Pseudomonas aeruginosa purL, Phosphoribosylformylglycinamidine synthase [Q9HXN2]

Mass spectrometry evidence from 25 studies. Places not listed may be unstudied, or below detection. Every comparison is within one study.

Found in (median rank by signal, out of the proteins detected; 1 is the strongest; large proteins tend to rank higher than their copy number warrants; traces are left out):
  cultured cells (Pseudomonas aeruginosa with Pseudomonas phage phiKZ)	rank 140 of 3000 (2 studies, 90 to 200)
  cultured cells (Pseudomonas aeruginosa with Pseudomonas phage WCHPA-P1)	rank 320 of 3400 (1 study)
  cultured cells	rank 280 of 2500 (18 studies, middle half 190 to 330)
  intracellular in epithelial cells (Pseudomonas aeruginosa with Homo sapiens)	rank 610 of 4200 (1 study)
  pellicle biofilm	rank 730 of 1800 (1 study)

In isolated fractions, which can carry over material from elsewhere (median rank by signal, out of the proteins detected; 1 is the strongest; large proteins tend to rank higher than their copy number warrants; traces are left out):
  cultured cells, cell surface	rank 21 of 930 (1 study)
  cultured cells, culture medium	rank 84 of 520 (2 studies, 54 to 110)
  cultured cells, soluble fraction	rank 370 of 2200 (1 study)
  cultured cells, membranes	rank 820 of 3600 (1 study)

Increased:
  nutrient-replete growth vs 48 h nitrogen starvation, in Pseudomonas aeruginosa UCBPP-PA14 cells in MOPS minimal medium: 1.7x (n=4)